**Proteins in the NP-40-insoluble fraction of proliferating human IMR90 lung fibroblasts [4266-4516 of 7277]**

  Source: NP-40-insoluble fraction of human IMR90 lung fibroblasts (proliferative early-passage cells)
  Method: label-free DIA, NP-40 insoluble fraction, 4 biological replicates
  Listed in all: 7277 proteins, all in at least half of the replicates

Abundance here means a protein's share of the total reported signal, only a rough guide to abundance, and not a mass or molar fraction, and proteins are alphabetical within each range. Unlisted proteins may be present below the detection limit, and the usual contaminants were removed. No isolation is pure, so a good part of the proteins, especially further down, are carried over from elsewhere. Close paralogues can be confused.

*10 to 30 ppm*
AAGAB (Alpha- and gamma-adaptin-binding protein p34) [Q6PD74]: known location: cytoplasm and cytosol; ABCB10 (ATP-binding cassette sub-family B member 10, mitochondrial) [Q9NRK6]: known location: mitochondrion; ACBD6 (Acyl-CoA-binding domain-containing protein 6) [Q9BR61]: known location: cytoplasm and nucleus; ADAT3 (Probable inactive tRNA-specific adenosine deaminase-like protein 3) [Q96EY9]; ADGRE5 (Adhesion G protein-coupled receptor E5) [P48960]: known location: cell membrane and secreted; AGAP3 (Arf-GAP with GTPase, ANK repeat and PH domain-containing protein 3) [Q96P47]: known location: cytoplasm; AGL (Glycogen debranching enzyme) [P35573]: known location: cytoplasm; AHR (Aryl hydrocarbon receptor) [P35869]: known location: cytoplasm and nucleus; AKAP10 (A-kinase anchor protein 10, mitochondrial) [O43572]: known location: mitochondrion and membrane; ANAPC1 (Anaphase-promoting complex subunit 1) [Q9H1A4]; ANKIB1 (Ankyrin repeat and IBR domain-containing protein 1) [Q9P2G1]; ANKRD52 (Serine/threonine-protein phosphatase 6 regulatory ankyrin repeat subunit C) [Q8NB46]; APOBEC3F (DNA dC->dU-editing enzyme APOBEC-3F) [Q8IUX4]: known location: cytoplasm and p-body; APOOL (MICOS complex subunit MIC27) [Q6UXV4]: known location: mitochondrion; APPL1 (DCC-interacting protein 13-alpha) [Q9UKG1]: known location: early endosome membrane and nucleus; ARL10 (ADP-ribosylation factor-like protein 10) [Q8N8L6]; ATRX (Transcriptional regulator ATRX) [P46100]: known location: nucleus and chromosome; AZGP1 (Zinc-alpha-2-glycoprotein) [P25311]: known location: secreted; AZI2 (5-azacytidine-induced protein 2) [Q9H6S1]: known location: cytoplasm; BCL2L12 (Bcl-2-like protein 12) [Q9HB09]; BECN1 (Beclin-1) [Q14457]: known location: cytoplasm and Golgi; BLM (RecQ-like DNA helicase BLM) [P54132]: known location: nucleus; BLMH (Bleomycin hydrolase) [Q13867]: known location: cytoplasm and cytoplasmic granule; BOD1L1 (Biorientation of chromosomes in cell division 1 like 1) [H0Y9Y2]; BRAF (Serine/threonine-protein kinase B-raf) [P15056]: known location: nucleus and cytoplasm; BRD4 (Bromodomain-containing protein 4) [O60885]: known location: nucleus and chromosome; BRD8 (Bromodomain-containing protein 8) [Q9H0E9]: known location: nucleus; C1orf43 (Protein C1orf43) [Q9BWL3]: known location: membrane and Golgi.
CALD1 (Caldesmon) [Q05682]: known location: cytoplasm and cytoskeleton; CAP2 (Adenylyl cyclase-associated protein 2) [P40123]: known location: cell membrane; CAPN7 (Calpain-7) [Q9Y6W3]: known location: nucleus; CASP6 (Caspase-6) [P55212]: known location: cytoplasm and nucleus; CD276 (CD276 antigen) [Q5ZPR3]: known location: membrane; CEMIP (Cell migration-inducing and hyaluronan-binding protein) [Q8WUJ3]: known location: nucleus and cytoplasm; CEMIP2 (Cell surface hyaluronidase CEMIP2) [Q9UHN6]: known location: cell membrane; CEP131 (Centrosomal protein of 131 kDa) [Q9UPN4]: known location: cytoplasm and cytoskeleton; CERK (Ceramide kinase) [Q8TCT0]: known location: cytoplasm and cell membrane; CHID1 (Chitinase domain-containing protein 1) [Q9BWS9]: known location: secreted and lysosome; CNOT2 (CCR4-NOT transcription complex subunit 2) [Q9NZN8]: known location: cytoplasm and nucleus; CORO2A (Coronin-2A) [Q92828]; CPOX (Oxygen-dependent coproporphyrinogen-III oxidase, mitochondrial) [P36551]: known location: mitochondrion; CSNK1E (Casein kinase I isoform epsilon) [P49674]: known location: cytoplasm and nucleus; CTHRC1 (Collagen triple helix repeat-containing protein 1) [Q96CG8]: known location: secreted and extracellular space; CUX1 (Protein CASP) [Q13948]: known location: Golgi; DCAF10 (DDB1- and CUL4-associated factor 10) [Q5QP82]; DDHD2 (Triacylglycerol hydrolase DDHD2) [O94830]: known location: cytoplasm and cytosol; DDR1 (Epithelial discoidin domain-containing receptor 1) [Q08345]: known location: cell membrane and secreted; DGKQ (Diacylglycerol kinase theta) [P52824]: known location: cytoplasm and cytosol; DICER1 (Endoribonuclease Dicer) [Q9UPY3]: known location: cytoplasm and perinuclear region; DIDO1 (Death-inducer obliterator 1) [Q9BTC0]: known location: cytoplasm and nucleus; DNAJC2 (DnaJ homolog subfamily C member 2) [Q99543]: known location: nucleus and cytoplasm; DOCK1 (Dedicator of cytokinesis 1) [A0A096LNH6]; DOCK11 (Dedicator of cytokinesis protein 11) [Q5JSL3]; DPYSL4 (Dihydropyrimidinase-related protein 4) [O14531]: known location: cytoplasm; DUSP1 (Dual specificity protein phosphatase 1) [P28562]: known location: nucleus; ELP6 (Elongator complex protein 6) [Q0PNE2]: known location: cytoplasm and nucleus.
EML1 (Echinoderm microtubule-associated protein-like 1) [O00423]: known location: cytoplasm and perinuclear region; ENDOD1 (Endonuclease domain-containing 1 protein) [O94919]: known location: secreted; EPN1 (Epsin-1) [Q9Y6I3]: known location: cytoplasm and cell membrane; ETFDH (Electron transfer flavoprotein-ubiquinone oxidoreductase, mitochondrial) [Q16134]: known location: mitochondrion; EXT1 (Exostosin-1) [Q16394]: known location: Golgi and endoplasmic reticulum; EXTL3 (Exostosin-like 3) [O43909]: known location: endoplasmic reticulum and Golgi; EZH2 (Histone-lysine N-methyltransferase EZH2) [Q15910]: known location: nucleus; FAS (Tumor necrosis factor receptor superfamily member 6) [P25445]: known location: cell membrane and membrane raft; FASTKD1 (FAST kinase domain-containing protein 1, mitochondrial) [Q53R41]: known location: mitochondrion; FBXO21 (F-box only protein 21) [O94952]; FBXO28 (F-box only protein 28) [Q9NVF7]: known location: chromosome and centromere; FEM1B (Protein fem-1 homolog B) [Q9UK73]: known location: cytoplasm and nucleus; FIG4 (Polyphosphoinositide phosphatase) [Q92562]: known location: endosome membrane; FKBP2 (Peptidyl-prolyl cis-trans isomerase FKBP2) [P26885]: known location: endoplasmic reticulum; FKBP7 (Peptidyl-prolyl cis-trans isomerase FKBP7) [Q9Y680]: known location: endoplasmic reticulum; FPGS (Folylpolyglutamate synthase, mitochondrial) [Q05932]: known location: mitochondrion and cytoplasm; FRMD5 (FERM domain-containing protein 5) [Q7Z6J6]: known location: membrane and cell junction; FSAF1 (40S small subunit processome assembly factor 1) [Q8NDD1]: known location: chromosome and nucleus; FSTL1 (Follistatin-related protein 1) [Q12841]: known location: secreted; FUT8 (Alpha-(1,6)-fucosyltransferase) [Q9BYC5]: known location: Golgi; GATB (Glutamyl-tRNA(Gln) amidotransferase subunit B, mitochondrial) [O75879]: known location: mitochondrion; GCLC (Glutamate--cysteine ligase catalytic subunit) [P48506]; GDI2 (Rab GDP dissociation inhibitor beta) [P50395]: known location: cytoplasm and membrane; GPAM (Glycerol-3-phosphate acyltransferase 1, mitochondrial) [Q9HCL2]: known location: mitochondrion; GPR108 (Protein GPR108) [Q9NPR9]: known location: Golgi; HCFC1 (Host cell factor 1) [P51610]: known location: cytoplasm and nucleus; HELZ2 (3'-5' exoribonuclease HELZ2) [Q9BYK8]: known location: cytoplasm; HSD17B7 (3-keto-steroid reductase/17-beta-hydroxysteroid dehydrogenase 7) [P56937]: known location: endoplasmic reticulum.
HSPB8 (Heat shock protein beta-8) [Q9UJY1]: known location: cytoplasm and nucleus; IER5 (Immediate early response gene 5 protein) [Q5VY09]: known location: nucleus and cytoplasm; IFIT1 (Antiviral innate immune response effector IFIT1) [P09914]: known location: cytoplasm; IMPA2 (Inositol monophosphatase 2) [O14732]: known location: cytoplasm; INTS10 (Integrator complex subunit 10) [Q9NVR2]: known location: nucleus; INTS2 (Integrator complex subunit 2) [Q9H0H0]: known location: nucleus and cytoplasm; IRAK1 (Interleukin-1 receptor-associated kinase 1) [P51617]: known location: cytoplasm and nucleus; IRF3 (Interferon regulatory factor 3) [Q14653]: known location: cytoplasm and nucleus; ITFG1 (T-cell immunomodulatory protein) [Q8TB96]: known location: secreted and membrane; ITGA11 (Integrin alpha-11) [Q9UKX5]: known location: membrane; ITGB1BP1 (Integrin beta-1-binding protein 1) [O14713]: known location: nucleus and cytoplasm; KAT7 (Histone acetyltransferase KAT7) [O95251]: known location: nucleus and chromosome; KCNK2 (Potassium channel subfamily K member 2) [O95069]: known location: cell membrane and endoplasmic reticulum; KCTD9 (BTB/POZ domain-containing protein KCTD9) [Q7L273]; KDM3B (Lysine-specific demethylase 3B) [Q7LBC6]: known location: nucleus; KIF1B (Kinesin-like protein KIF1B) [O60333]: known location: cytoplasm and cytoskeleton; KLC4 (Kinesin light chain 4) [Q9NSK0]: known location: cytoplasm and cytoskeleton; KTI12 (Protein KTI12 homolog) [Q96EK9]; LAMA4 (Laminin subunit alpha-4) [Q16363]: known location: secreted and extracellular space; LARP6 (La-related protein 6) [Q9BRS8]: known location: cytoplasm and nucleus; LDLRAP1 (Low density lipoprotein receptor adapter protein 1) [Q5SW96]: known location: cytoplasm; LIG1 (DNA ligase 1) [P18858]: known location: nucleus; LMOD1 (Leiomodin-1) [P29536]: known location: cytoplasm and myofibril; LRCH1 (Leucine-rich repeat and calponin homology domain-containing protein 1) [Q9Y2L9]: known location: cytoplasm; LRIG1 (Leucine-rich repeats and immunoglobulin-like domains protein 1) [Q96JA1]: known location: cell membrane; LRRC57 (Leucine-rich repeat-containing protein 57) [Q8N9N7]: known location: membrane; MALT1 (Mucosa-associated lymphoid tissue lymphoma translocation protein 1) [Q9UDY8]: known location: cytoplasm and perinuclear region; MAN2B1 (Lysosomal alpha-mannosidase) [O00754]: known location: lysosome.
MAP2K7 (Dual specificity mitogen-activated protein kinase kinase 7) [O14733]: known location: nucleus and cytoplasm; MAPKAP1 (Target of rapamycin complex 2 subunit MAPKAP1) [Q9BPZ7]: known location: cell membrane and endoplasmic reticulum; MBD2 (Methyl-CpG-binding domain protein 2) [Q9UBB5]: known location: nucleus and chromosome; MED24 (Mediator of RNA polymerase II transcription subunit 24) [O75448]: known location: nucleus; MED25 (Mediator of RNA polymerase II transcription subunit 25) [Q71SY5]: known location: nucleus; METTL3 (N(6)-adenosine-methyltransferase catalytic subunit METTL3) [Q86U44]: known location: nucleus and cytoplasm; MFN1 (Mitofusin-1) [Q8IWA4]: known location: mitochondrion and cytoplasm; MICALL1 (MICAL-like protein 1) [Q8N3F8]: known location: recycling endosome membrane and late endosome membrane; MITD1 (MIT domain-containing protein 1) [Q8WV92]: known location: late endosome membrane and midbody; MLH1 (DNA mismatch repair protein Mlh1) [P40692]: known location: nucleus and chromosome; MORC3 (MORC family CW-type zinc finger protein 3) [Q14149]: known location: nucleus and nucleoplasm; MSANTD2 (Myb/SANT DNA binding domain containing 2) [A0A6I8PS01]; MTERF1 (Transcription termination factor 1, mitochondrial) [Q99551]: known location: mitochondrion; MTO1 (5-taurinomethyluridine-[tRNA] synthase subunit MTO1, mitochondrial) [Q9Y2Z2]: known location: mitochondrion; NDUFS6 (NADH dehydrogenase [ubiquinone] iron-sulfur protein 6, mitochondrial) [O75380]: known location: mitochondrion; NFIL3 (Nuclear factor interleukin-3-regulated protein) [Q16649]: known location: nucleus; NFYC (Nuclear transcription factor Y subunit gamma) [Q5T6K5]; NHERF2 (Na(+)/H(+) exchange regulatory cofactor NHE-RF2) [Q15599]: known location: endomembrane system and nucleus; NLRX1 (NLR family member X1) [Q86UT6]: known location: mitochondrion; NR2F1 (COUP transcription factor 1) [P10589]: known location: nucleus; NSMCE3 (Non-structural maintenance of chromosomes element 3 homolog) [Q96MG7]: known location: cytoplasm and nucleus; NSUN4 (5-cytosine rRNA methyltransferase NSUN4) [Q96CB9]: known location: mitochondrion; NT5DC1 (5'-nucleotidase domain-containing protein 1) [Q5TFE4]; OBSL1 (Obscurin-like protein 1) [O75147]: known location: cytoplasm and cytoskeleton; PAPOLA (Poly(A) polymerase alpha) [P51003]: known location: cytoplasm and nucleus; PAWR (PRKC apoptosis WT1 regulator protein) [Q96IZ0]: known location: cytoplasm and nucleus; PCCB (Propionyl-CoA carboxylase beta chain, mitochondrial) [P05166]: known location: mitochondrion; PDCD5 (Programmed cell death protein 5) [O14737].
PDP1 ([Pyruvate dehydrogenase [acetyl-transferring]]-phosphatase 1, mitochondrial) [Q9P0J1]: known location: mitochondrion; PDZD8 (PDZ domain-containing protein 8) [Q8NEN9]: known location: endoplasmic reticulum; PEBP1 (Phosphatidylethanolamine-binding protein 1) [P30086]: known location: cytoplasm; PFKFB3 (6-phosphofructo-2-kinase/fructose-2,6-bisphosphatase 3) [Q16875]; PGK2 (Phosphoglycerate kinase 2) [P07205]: known location: cytoplasm; PGM1 (Phosphoglucomutase-1) [P36871]: known location: cytoplasm; PGM5 (Phosphoglucomutase-like protein 5) [Q15124]: known location: cell junction and adherens junction; PHAX (Phosphorylated adapter RNA export protein) [Q9H814]: known location: nucleus and nucleoplasm; PHC3 (Polyhomeotic-like protein 3) [Q8NDX5]: known location: nucleus; PHF2 (Lysine-specific demethylase PHF2) [O75151]: known location: nucleus and nucleolus; PHKB (Phosphorylase b kinase regulatory subunit beta) [Q93100]: known location: cell membrane; PHKG2 (Phosphorylase b kinase gamma catalytic chain, liver/testis isoform) [P15735]; PIK3CA (Phosphatidylinositol 4,5-bisphosphate 3-kinase catalytic subunit alpha isoform) [P42336]; PLCD1 (1-phosphatidylinositol 4,5-bisphosphate phosphodiesterase delta-1) [P51178]; PLD2 (Phospholipase D2) [O14939]: known location: cell membrane; PNKD (Probable thioesterase PNKD) [Q8N490]: known location: cell membrane and mitochondrion; PNPLA2 (Patatin-like phospholipase domain-containing protein 2) [Q96AD5]: known location: lipid droplet and cell membrane; POFUT2 (GDP-fucose protein O-fucosyltransferase 2) [Q9Y2G5]: known location: endoplasmic reticulum and Golgi; POLR3B (DNA-directed RNA polymerase III subunit RPC2) [Q9NW08]: known location: nucleus and cytoplasm; PPA2 (Inorganic pyrophosphatase 2, mitochondrial) [Q9H2U2]: known location: mitochondrion; PPARD (Peroxisome proliferator-activated receptor delta) [Q03181]: known location: nucleus; PPAT (Amidophosphoribosyltransferase) [Q06203]; PPIL3 (Peptidyl-prolyl cis-trans isomerase-like 3) [Q9H2H8]; PREB (Guanine nucleotide-exchange factor SEC12) [Q9HCU5]: known location: endoplasmic reticulum and nucleus; PRSS23 (Serine protease 23) [O95084]: known location: secreted; PRXL2B (Prostamide/prostaglandin F synthase) [Q8TBF2]: known location: cytoplasm and cytosol; PSMB8 (Proteasome subunit beta type-8) [P28062]: known location: cytoplasm and nucleus; PTGR2 (Prostaglandin reductase 2) [Q8N8N7]: known location: cytoplasm.
PTX3 (Pentraxin-related protein PTX3) [P26022]: known location: secreted; QDPR (Dihydropteridine reductase) [P09417]; RAB3IL1 (Guanine nucleotide exchange factor for Rab-3A) [Q8TBN0]; RABGAP1L (Rab GTPase-activating protein 1-like) [A0A804HKD7]; RAD51C (DNA repair protein RAD51 homolog 3) [O43502]: known location: nucleus and cytoplasm; RALGPS2 (Ras-specific guanine nucleotide-releasing factor RalGPS2) [Q86X27]: known location: cytoplasm and cell membrane; RBM27 (RNA-binding protein 27) [Q9P2N5]: known location: cytoplasm and nucleus; RDH13 (Retinol dehydrogenase 13) [Q8NBN7]: known location: mitochondrion; RELN (Reelin) [P78509]: known location: secreted and extracellular space; REXO1 (RNA exonuclease 1 homolog) [Q8N1G1]: known location: nucleus; RGMB (Repulsive guidance molecule B) [Q6NW40]: known location: cell membrane and membrane raft; RICTOR (Rapamycin-insensitive companion of mTOR) [Q6R327]: known location: cell membrane and endoplasmic reticulum; RIMOC1 (RAB7A-interacting MON1-CCZ1 complex subunit 1) [A6NDU8]: known location: cytoplasm and cytosol; RIN3 (Ras and Rab interactor 3) [Q8TB24]: known location: cytoplasm and cytoplasmic vesicle; RIOK1 (Serine/threonine-protein kinase RIO1) [Q9BRS2]: known location: cytoplasm and cytosol; RMND5B (E3 ubiquitin-protein transferase RMND5B) [Q96G75]: known location: cytoplasm and cytosol; RNF41 (E3 ubiquitin-protein ligase NRDP1) [Q9H4P4]; RP9 (Retinitis pigmentosa 9 protein) [Q8TA86]: known location: nucleus; RPS6KA3 (Ribosomal protein S6 kinase alpha-3) [P51812]: known location: nucleus and cytoplasm; RUNX2 (Runt-related transcription factor 2) [Q13950]: known location: nucleus and cytoplasm; SAFB2 (Scaffold attachment factor B2) [Q14151]: known location: cytoplasm and nucleus; SEC11C (Signal peptidase complex catalytic subunit SEC11C) [Q9BY50]: known location: endoplasmic reticulum; SFXN4 (Sideroflexin-4) [Q6P4A7]: known location: mitochondrion; SGSH (N-sulphoglucosamine sulphohydrolase) [P51688]: known location: lysosome; SH2D5 (SH2 domain-containing protein 5) [Q6ZV89]: known location: postsynaptic density; SLC25A29 (Mitochondrial basic amino acids transporter) [Q8N8R3]: known location: mitochondrion; SLC35E1 (Solute carrier family 35 member E1) [Q96K37]: known location: membrane; SLC9A6 (Sodium/hydrogen exchanger 6) [Q92581]: known location: endosome membrane and recycling endosome membrane.
SMAD5 (Mothers against decapentaplegic homolog 5) [Q99717]: known location: cytoplasm and nucleus; SMARCAL1 (SWI/SNF-related matrix-associated actin-dependent regulator of chromatin subfamily A-like protein 1) [Q9NZC9]: known location: nucleus; SMARCC1 (SWI/SNF complex subunit SMARCC1) [Q92922]: known location: nucleus and cytoplasm; SMG7 (Nonsense-mediated mRNA decay factor SMG7) [Q92540]: known location: cytoplasm and nucleus; SNX2 (Sorting nexin-2) [O60749]: known location: early endosome membrane and cell projection; SNX4 (Sorting nexin-4) [O95219]: known location: early endosome membrane; SPNS1 (Protein spinster homolog 1) [Q9H2V7]: known location: lysosome and mitochondrion; SRSF11 (Serine/arginine-rich splicing factor 11) [Q05519]: known location: nucleus; STIM1 (Stromal interaction molecule 1) [H0YDB2]; STRN (Striatin) [O43815]: known location: cytoplasm and membrane; SYNE1 (Nesprin-1) [Q8NF91]: known location: nucleus and cytoplasm; SYNE2 (Nesprin-2) [Q8WXH0]: known location: nucleus and sarcoplasmic reticulum membrane; SYNJ2 (Synaptojanin-2) [O15056]: known location: cytoplasm and cell membrane; TBC1D2B (TBC1 domain family member 2B) [Q9UPU7]: known location: early endosome; TBC1D32 (Protein broad-minded) [Q96NH3]: known location: cytoplasm and cell projection; TBX2 (T-box transcription factor TBX2) [Q13207]: known location: nucleus; TDRD3 (Tudor domain-containing protein 3) [Q9H7E2]: known location: cytoplasm and nucleus; TENT2 (Poly(A) RNA polymerase GLD2) [Q6PIY7]: known location: cytoplasm and nucleus; TENT4A (Terminal nucleotidyltransferase 4A) [Q5XG87]: known location: cytoplasm and nucleus; TERF2 (Telomeric repeat-binding factor 2) [Q15554]: known location: nucleus and chromosome; TGFBRAP1 (Transforming growth factor-beta receptor-associated protein 1) [Q8WUH2]: known location: cytoplasm and early endosome; TIMELESS (Protein timeless homolog) [Q9UNS1]: known location: nucleus and chromosome; TMEM35A (Novel acetylcholine receptor chaperone) [Q53FP2]: known location: peroxisome and cytoplasmic vesicle; TMT1A (Thiol S-methyltransferase TMT1A) [Q9H8H3]: known location: lipid droplet and endoplasmic reticulum; TOE1 (Target of EGR1 protein 1) [Q96GM8]: known location: nucleus and nucleolus; TOP3A (DNA topoisomerase 3-alpha) [Q13472]: known location: mitochondrion; TOR1A (Torsin-1A) [O14656]: known location: endoplasmic reticulum and nucleus; TPST1 (Protein-tyrosine sulfotransferase 1) [O60507]: known location: Golgi.
TRAPPC13 (Trafficking protein particle complex subunit 13) [A5PLN9]; TRIM38 (E3 ubiquitin-protein ligase TRIM38) [O00635]: known location: cytoplasm; TRIM41 (E3 ubiquitin-protein ligase TRIM41) [Q8WV44]: known location: cytoplasm and nucleus; TRPC4 (Short transient receptor potential channel 4) [Q9UBN4]: known location: cell membrane; TSC1 (Hamartin) [Q92574]: known location: lysosome and cytoplasm; TSC22D2 (TSC22 domain family protein 2) [O75157]; TTI2 (TELO2-interacting protein 2) [Q6NXR4]; UBE2O ((E3-independent) E2 ubiquitin-conjugating enzyme) [Q9C0C9]: known location: cytoplasm and nucleus; ULK1 (Serine/threonine-protein kinase ULK1) [O75385]: known location: cytoplasm and cytosol; URGCP (Up-regulator of cell proliferation) [Q8TCY9]: known location: cytoplasm and nucleus; USP11 (Ubiquitin carboxyl-terminal hydrolase 11) [P51784]: known location: nucleus and cytoplasm; USP32 (Ubiquitin carboxyl-terminal hydrolase 32) [Q8NFA0]: known location: Golgi; USP36 (Ubiquitin carboxyl-terminal hydrolase 36) [Q9P275]: known location: nucleus and nucleolus; VPS13C (Intermembrane lipid transfer protein VPS13C) [Q709C8]: known location: mitochondrion and lipid droplet; WAPL (Wings apart-like protein homolog) [Q7Z5K2]: known location: nucleus and chromosome; WASL (Actin nucleation-promoting factor WASL) [O00401]: known location: cytoplasm and cytoskeleton; WDR47 (WD repeat-containing protein 47) [O94967]: known location: cytoplasm and cytoskeleton; WDR74 (WD repeat-containing protein 74) [Q6RFH5]: known location: nucleus and nucleolus; WEE1 (Wee1-like protein kinase) [P30291]: known location: nucleus; XPR1 (Solute carrier family 53 member 1) [Q9UBH6]: known location: cell membrane; XXYLT1 (Xyloside xylosyltransferase 1) [Q8NBI6]: known location: endoplasmic reticulum; YBEY (Endoribonuclease YbeY) [P58557]: known location: nucleus; ZBED1 (E3 SUMO-protein ligase ZBED1) [O96006]: known location: nucleus and pml body; ZBTB4 (Zinc finger and BTB domain-containing protein 4) [Q9P1Z0]: known location: nucleus and chromosome; ZDHHC2 (Palmitoyltransferase ZDHHC2) [Q9UIJ5]: known location: postsynaptic density and postsynaptic recycling endosome membrane; ZNF672 (Zinc finger protein 672) [Q499Z4]: known location: nucleus; ZNF800 (Zinc finger protein 800) [Q2TB10]: known location: nucleus.